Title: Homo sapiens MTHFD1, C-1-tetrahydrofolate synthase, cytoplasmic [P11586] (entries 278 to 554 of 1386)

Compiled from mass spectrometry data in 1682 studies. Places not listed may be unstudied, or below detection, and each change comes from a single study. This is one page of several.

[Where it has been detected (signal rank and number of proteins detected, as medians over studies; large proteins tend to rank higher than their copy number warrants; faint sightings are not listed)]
synovial membrane — rank 270 of 7000 (1 study)
LGG275 astrocytoma cells — rank 240 of 5300 (1 study)
testis — rank 250 of 5700 (1 study)
HEK293A cells — rank 220 of 4400 (1 study)
pancreatic stellate cells — rank 170 of 2800 (2 studies, 93 to 250)
iPSC-derived neural cells — rank 300 of 8300 (1 study)
MOLT-16 cells — rank 190 of 3400 (1 study)
LS174T cells — rank 230 of 4700 (2 studies, 170 to 290)
HCT116 cells — rank 240 of 5100 (34 studies, middle half 170 to 350)
RPTEC/TERT1 cells — rank 190 of 3300 (2 studies, 160 to 230)
JHOC-5 cells — rank 280 of 6900 (2 studies, 270 to 290)
GAMG cells — rank 280 of 7000 (2 studies, 190 to 380)
MV4-11 cells — rank 270 of 6300 (6 studies, 90 to 460)
BJ-5ta cells — rank 270 of 6400 (1 study)
SW480 cells — rank 280 of 6500 (9 studies, middle half 180 to 380)
pericytes (Homo sapiens with Human immunodeficiency virus 1 with Severe acute respiratory syndrome coronavirus 2) — rank 280 of 6500 (1 study)
tumor pericytes — rank 260 of 5600 (1 study)
HCA2 fibroblasts — rank 150 of 2000 (1 study)
iPSC-derived myoblasts — rank 260 of 5700 (1 study)
BLM cells — rank 300 of 7700 (1 study)
Hs 766T cells — rank 170 of 2400 (2 studies, 160 to 180)
Panc-1 cells — rank 260 of 5600 (8 studies, middle half 240 to 400)
BE(2)-C cells — rank 260 of 5400 (2 studies, 120 to 390)
pelvis bone marrow — rank 260 of 5500 (1 study)
QBI-293 cells — rank 290 of 7000 (1 study)
fibroblasts (Homo sapiens with Murine respirovirus) — rank 300 of 7300 (1 study)
cortical organoids — rank 250 of 4800 (5 studies, 180 to 520)
HSB-2 cells — rank 210 of 3300 (1 study)
iPSC-derived cardiomyocyte differentiation culture — rank 240 of 4400 (1 study)
pericytes (Homo sapiens with Severe acute respiratory syndrome coronavirus 2) — rank 290 of 6500 (1 study)
LP-1 cells — rank 320 of 8100 (1 study)
OMM2.3 cells — rank 210 of 3300 (1 study)
Calu-3 cells (Homo sapiens with Severe acute respiratory syndrome coronavirus 2) — rank 310 of 7400 (4 studies, 78 to 470)
HPNE cells — rank 260 of 4900 (1 study)
OSU-CLL cells — rank 110 of 840 (1 study)
pleura — rank 270 of 5500 (1 study)
BT12 cells — rank 180 of 2400 (1 study)
trophoblast stem cells — rank 270 of 5200 (2 studies, 220 to 310)
HPDE cells — rank 190 of 2500 (1 study)
pancreatic neuroendocrine neoplasm — rank 310 of 7000 (1 study)
TT cells — rank 330 of 8100 (1 study)
neuroepithelial stem cells — rank 210 of 3200 (1 study)
MOLM-13 cells — rank 260 of 4800 (4 studies, 130 to 300)
triple-negative breast cancer cells — rank 180 of 2300 (1 study)
HepG2 cells — rank 290 of 5800 (21 studies, middle half 200 to 460)
ReN-derived astrocytes — rank 180 of 2300 (1 study)
neural stem cell spheroids — rank 200 of 2600 (1 study)
OVCAR-8 cells — rank 300 of 6000 (3 studies, 220 to 320)
CD4+ T cells — rank 270 of 5200 (4 studies, 150 to 1300)
Huh7 cells (Homo sapiens with MERS coronavirus) — rank 320 of 6900 (1 study)
blood — rank 180 of 2200 (2 studies, 100 to 250)
placenta barrier model — rank 320 of 7000 (1 study)
MelJuSo cells — rank 270 of 5000 (2 studies, 230 to 320)
colorectal cancer organoids — rank 260 of 4600 (4 studies, 110 to 650)
MFM223 and MDA-MB-231 cells — rank 330 of 6900 (1 study)
Tig120 fibroblasts — rank 230 of 3500 (1 study)
ventricular zone — rank 200 of 2600 (1 study)
A-498 cells — rank 290 of 5300 (2 studies, 210 to 360)
Ishikawa cells — rank 290 of 5400 (2 studies, 100 to 480)
hepatocyte spheroids — rank 220 of 3200 (3 studies, 51 to 400)
vertebra — rank 300 of 5700 (1 study)
liver sinusoidal endothelial cells — rank 330 of 6800 (1 study)
kidney cortex — rank 220 of 3100 (3 studies, 130 to 350)
DKFZ-BT66 cells — rank 300 of 5700 (1 study)
Huh1 cells — rank 310 of 5900 (2 studies, 120 to 500)
CD34+ bone marrow cells — rank 260 of 4100 (1 study)
22Rv1 cells — rank 290 of 5100 (9 studies, middle half 190 to 360)
2102Ep cells — rank 230 of 3200 (1 study)
UMRC-2 cells — rank 200 of 2400 (1 study)
induced regulatory T cells — rank 240 of 3500 (1 study)
CD8+ CAR-T cells — rank 320 of 6400 (1 study)
SH-SY5Y cells — rank 340 of 7100 (16 studies, middle half 270 to 430)
C1R cells — rank 190 of 2200 (1 study)
hTERT RPE-1 cells — rank 350 of 7100 (3 studies, 110 to 360)
VL-17A cells — rank 320 of 6100 (1 study)
Huh7 cells (Homo sapiens with SARS coronavirus) — rank 330 of 6500 (1 study)
BeWo b30 cells — rank 260 of 4000 (1 study)
gingival fibroblasts (Homo sapiens with Human alphaherpesvirus 1) — rank 300 of 5200 (1 study)
pancreatic ductal adenocarcinoma cells — rank 160 of 1400 (1 study)
Caco-2 cells — rank 280 of 4500 (7 studies, 140 to 610)
H1688 cells — rank 200 of 2200 (1 study)
prostate cancer cells — rank 290 of 4500 (4 studies, 260 to 500)
HFF-1 cells (Homo sapiens with Human betaherpesvirus 5) — rank 300 of 5100 (1 study)
BT-20 cells — rank 330 of 6000 (2 studies, 210 to 450)
HEK293T cells (Homo sapiens with Human immunodeficiency virus 2) — rank 120 of 820 (1 study)
H4 cells — rank 310 of 5100 (1 study)
OPM-2 cells — rank 390 of 8100 (1 study)
BPH1 cells — rank 170 of 1600 (1 study)
KM12SM cells — rank 350 of 6700 (1 study)
OV81.2 cells — rank 370 of 7200 (1 study)
cancer-associated fibroblasts — rank 360 of 6700 (2 studies, 280 to 430)
iPSC-derived podocytes — rank 250 of 3400 (1 study)
keratinocytes — rank 280 of 4100 (6 studies, 61 to 820)
SK-MEL-147 cells — rank 390 of 8000 (1 study)
MKN cells — rank 210 of 2200 (1 study)
choroid plexus organoids — rank 350 of 6300 (1 study)
P12-ICHIKAWA cells — rank 250 of 3300 (1 study)
SW1710 cells — rank 220 of 2500 (1 study)
carotid atherosclerotic plaque — rank 240 of 3000 (2 studies, 180 to 300)
OCI cells — rank 240 of 2900 (1 study)
NCI-H838 cells — rank 250 of 3100 (1 study)
glioblastoma tumor — rank 250 of 3100 (1 study)
HCC1937 cells — rank 280 of 4100 (1 study)
A375 cells — rank 330 of 5600 (16 studies, middle half 210 to 450)
mobilized peripheral blood CD34+ cells — rank 410 of 8300 (1 study)
right atrium — rank 320 of 5200 (2 studies, 240 to 400)
SiHa cells — rank 170 of 1400 (1 study)
trophectoderm-like cells — rank 420 of 8600 (1 study)
THP-1 cells — rank 300 of 4400 (20 studies, middle half 220 to 450)
epithelial cells — rank 240 of 2900 (1 study)
Hep3B2.1-7 cells — rank 370 of 6600 (1 study)
AGS cells — rank 330 of 5300 (3 studies, 320 to 360)
pancreatic duct-like organoids — rank 330 of 5200 (2 studies, 250 to 410)
patient-derived glioblastoma cells — rank 290 of 4100 (1 study)
bone marrow leukemic blasts — rank 210 of 2200 (1 study)
skull bone marrow — rank 300 of 4300 (1 study)
OE19 cells — rank 260 of 3200 (1 study)
Huh7 cells (Homo sapiens with Severe acute respiratory syndrome coronavirus 2) — rank 350 of 5900 (2 studies, 200 to 500)
LPS141 cells — rank 380 of 6600 (1 study)
SCC61 cells — rank 270 of 3300 (1 study)
RT-112 cells — rank 240 of 2600 (2 studies, 140 to 320)
MCF10A cells — rank 270 of 3400 (11 studies, middle half 210 to 610)
HFE145 cells — rank 230 of 2400 (1 study)
DKFZ-BT40 cells — rank 350 of 5600 (1 study)
SU.86.86 cells — rank 420 of 7900 (1 study)
SUP-T1 cells — rank 240 of 2700 (2 studies, 120 to 370)
ovarian carcinoma — rank 310 of 4400 (1 study)
hESC-derived organoids — rank 400 of 7200 (1 study)
Ramos cells — rank 320 of 4500 (5 studies, 160 to 360)
HaCaT cells — rank 220 of 2200 (10 studies, middle half 130 to 240)
pancreatic cancer cells — rank 380 of 6300 (3 studies, 300 to 690)
HMy2.C1R cells — rank 420 of 7700 (1 study)
skin mast cells — rank 260 of 2900 (1 study)
astrocytes — rank 300 of 4000 (3 studies, 160 to 450)
HD-MB03 cells — rank 320 of 4300 (2 studies, 260 to 370)
ovarian tumor — rank 410 of 7300 (3 studies, 310 to 530)
endothelial cells — rank 250 of 2700 (2 studies, 110 to 380)
KM12C cells — rank 390 of 6800 (1 study)
HT-1080 cells — rank 340 of 5000 (5 studies, 140 to 790)
MKN45 cells — rank 240 of 2400 (1 study)
ES-2 cells — rank 330 of 4800 (1 study)
hematopoietic stem cells — rank 290 of 3500 (1 study)
iPSC-derived neural stem cells — rank 190 of 1500 (1 study)
786-O cells — rank 160 of 1100 (4 studies, 90 to 330)
skin fibroblasts — rank 310 of 3900 (10 studies, middle half 260 to 390)
dermal lymphatic endothelial cells — rank 340 of 4600 (1 study)
intestinal epithelial cell monolayers — rank 370 of 5500 (1 study)
LN-18 cells — rank 240 of 2300 (1 study)
NUGC cells — rank 240 of 2200 (1 study)
dental pulp stem cells — rank 330 of 4400 (1 study)
IMR-90 cells — rank 430 of 7500 (1 study)
adipose tissue mast cells — rank 270 of 3000 (1 study)
cerebral organoids — rank 370 of 5400 (9 studies, middle half 300 to 390)
MNT-1 cells — rank 380 of 5800 (2 studies, 160 to 600)
ARPE-19 cells — rank 410 of 6600 (2 studies, 330 to 490)
SK-MEL-239 cells — rank 350 of 4700 (1 study)
endometrial organoids — rank 160 of 1100 (1 study)
EGI-1 cells — rank 390 of 5800 (1 study)
CHME3 cells — rank 310 of 3800 (1 study)
glioblastoma — rank 300 of 3400 (8 studies, middle half 240 to 370)
Mast97 cells — rank 480 of 8700 (1 study)
MEG-01 cells — rank 440 of 7300 (2 studies, 370 to 510)
cartilage chondrocytes — rank 280 of 3100 (1 study)
imBMEP-A cells — rank 300 of 3500 (1 study)
NLF cells — rank 310 of 3600 (1 study)
SNU-387 cells — rank 410 of 6300 (2 studies, 220 to 600)
SEM cells — rank 470 of 8100 (1 study)
monocytes (Homo sapiens with Zika virus) — rank 280 of 2800 (1 study)
bile — rank 230 of 2000 (2 studies, 210 to 260)
451Lu cells — rank 330 of 4000 (1 study)
metastatic pancreatic ductal adenocarcinoma tumor — rank 440 of 7000 (1 study)
NBL-S cells — rank 330 of 3900 (1 study)
AML cells — rank 400 of 5800 (4 studies, 55 to 1300)
colon goblet cells — rank 430 of 6800 (1 study)
A431 cells — rank 410 of 6200 (4 studies, 260 to 710)
synovial fibroblasts — rank 410 of 6000 (1 study)
neural stem cells — rank 490 of 8400 (2 studies, 340 to 630)
Calu-3 cells — rank 460 of 7400 (2 studies)
type 2 skeletal muscle fibers — rank 230 of 1900 (1 study)
RD cells — rank 470 of 7700 (2 studies, 420 to 520)
NIH:OVCAR-3 cells — rank 380 of 4900 (1 study)
bone marrow stromal stem cells — rank 330 of 3700 (1 study)
pelvis — rank 400 of 5400 (1 study)
HFE cells — rank 220 of 1700 (1 study)
fibroblasts — rank 410 of 5700 (6 studies, 300 to 840)
iris — rank 290 of 2800 (1 study)
SK-BR-3 cells — rank 410 of 5600 (3 studies, 88 to 940)
iPSC-derived neural stem cells (Homo sapiens with Dengue virus) — rank 210 of 1500 (1 study)
meibomian gland carcinoma cells — rank 340 of 3800 (1 study)
143B cells — rank 370 of 4500 (1 study)
NUGC-4 cells — rank 260 of 2300 (1 study)
NT2 cells — rank 430 of 6100 (2 studies, 320 to 540)
peripheral blood mononuclear cells — rank 420 of 5900 (5 studies, 190 to 680)
ACHN cells — rank 320 of 3400 (1 study)
OVSAHO cells — rank 390 of 5000 (1 study)
OMM2.5 cells — rank 320 of 3400 (1 study)
THP-1 macrophages — rank 310 of 3200 (11 studies, middle half 230 to 700)
Huh7 xenograft tumor (Homo sapiens with Mus musculus) — rank 370 of 4400 (1 study)
leukemic stem/progenitor cells — rank 490 of 7800 (1 study)
BxPC-3 cells — rank 320 of 3300 (3 studies, 140 to 330)
kidney tubules — rank 390 of 5000 (1 study)
C-33 A cells — rank 210 of 1400 (1 study)
HUVEC — rank 440 of 6000 (7 studies, 220 to 800)
AC16 cells — rank 450 of 6500 (2 studies, 450 to 460)
liver metastasis — rank 470 of 7000 (1 study)
peripheral blood leukocytes — rank 360 of 4100 (1 study)
SF188 cells — rank 300 of 2800 (1 study)
glioma stem cells — rank 480 of 7000 (3 studies, 430 to 480)
MRC-5 cells — rank 340 of 3500 (1 study)
acute myeloid leukemia cells — rank 370 of 4300 (1 study)
prostate cancer organoids — rank 480 of 7100 (1 study)
Hs68 cells — rank 190 of 1200 (1 study)
Caki-2 cells — rank 260 of 2100 (2 studies, 240 to 290)
HMC3 cells — rank 520 of 8100 (2 studies, 270 to 770)
subcutaneous adipose tissue — rank 320 of 3100 (4 studies, 100 to 510)
oocytes — rank 250 of 1900 (1 study)
iPSC-derived astrocytes — rank 480 of 6800 (4 studies, 290 to 1200)
telencephalic organoids — rank 450 of 5900 (1 study)
colon organoids — rank 340 of 3300 (3 studies, 85 to 370)
tubulointerstitium — rank 210 of 1300 (1 study)
melanoma — rank 500 of 7300 (3 studies, 210 to 950)
iPSC-derived midbrain progenitor cells — rank 480 of 6700 (1 study)
ECRF24 cells — rank 340 of 3300 (1 study)
SK-N-SH cells (Homo sapiens with Japanese encephalitis virus) — rank 330 of 3200 (1 study)
transplanted colon organoids — rank 410 of 4700 (1 study)
monocytes — rank 320 of 2900 (4 studies, 260 to 400)
Huh7 cells — rank 500 of 7200 (11 studies, middle half 280 to 620)
SK-N-BE(2)-C cells — rank 410 of 4700 (1 study)
MM.1S cells — rank 450 of 5600 (8 studies, middle half 130 to 610)
ACH-3P cells — rank 310 of 2600 (1 study)
K562 cells — rank 460 of 5900 (24 studies, middle half 290 to 720)
dermal fibroblasts — rank 440 of 5300 (10 studies, middle half 340 to 1200)
brown adipocytes — rank 340 of 3100 (1 study)
colon cancer cells — rank 480 of 6100 (1 study)
HEL cells — rank 450 of 5500 (1 study)
brainstem organoids — rank 340 of 3000 (1 study)
SK-N-SH cells (Homo sapiens with West Nile virus) — rank 350 of 3200 (1 study)
AML blasts — rank 470 of 5800 (2 studies, 360 to 580)
ileum — rank 360 of 3500 (1 study)
T cells — rank 380 of 3700 (7 studies, 64 to 840)
LN-229 cells — rank 280 of 2000 (2 studies, 230 to 320)
SGBS preadipocytes — rank 320 of 2600 (1 study)
VM-Cub-1 cells — rank 300 of 2400 (1 study)
foreskin fibroblasts — rank 340 of 3000 (3 studies, 250 to 600)
type 1 skeletal muscle fibers — rank 270 of 1900 (1 study)
CD4+CCR6+ T cells — rank 440 of 5000 (1 study)
SK-N-SH cells — rank 360 of 3300 (1 study)
peripheral blood leukemia cells — rank 480 of 5600 (3 studies, 400 to 550)
CD4+ CAR-T cells — rank 450 of 5100 (1 study)
jejunal enteroids — rank 520 of 6700 (1 study)
maternal-fetal contact region — rank 220 of 1200 (1 study)
brain endothelial cells — rank 590 of 8500 (1 study)
HSMM-C3 cells — rank 410 of 4100 (1 study)
pluripotent stem cells — rank 480 of 5600 (1 study)
lung adenocarcinoma cells — rank 540 of 7100 (2 studies, 110 to 970)
mesenchymal stem cells — rank 440 of 4800 (4 studies, 160 to 1200)
cholangiocytes — rank 550 of 7500 (1 study)
bronchial epithelial cells — rank 390 of 3700 (3 studies, 260 to 490)
WPMY-1 cells — rank 360 of 3100 (1 study)
aortic smooth muscle cells — rank 460 of 5300 (1 study)
HCC38 cells — rank 200 of 960 (1 study)
kidney — rank 340 of 2700 (10 studies, middle half 310 to 570)
iPSC-derived macrophages — rank 430 of 4500 (4 studies, 280 to 660)
lentoid bodies — rank 600 of 8700 (1 study)
NCI-H1650 cells — rank 370 of 3300 (1 study)
red blood cells — rank 180 of 800 (4 studies, 140 to 350)
breast tumor — rank 390 of 3700 (8 studies, middle half 320 to 610)
left atrium — rank 480 of 5300 (1 study)
peripheral blood AML blasts — rank 490 of 5500 (1 study)
proximal tubular epithelial cells — rank 520 of 6400 (1 study)
astrocytes (Homo sapiens with Severe acute respiratory syndrome coronavirus 2) — rank 490 of 5600 (1 study)
regulatory T cells — rank 370 of 3100 (1 study)
CA1 region of hippocampus — rank 480 of 5300 (1 study)
liver microtissues — rank 240 of 1300 (1 study)
aortic endothelial cells — rank 520 of 6100 (2 studies, 360 to 690)
iPSC-derived neural stem cells (Homo sapiens with Zika virus) — rank 260 of 1500 (1 study)
induced neurons — rank 510 of 5900 (5 studies, 190 to 910)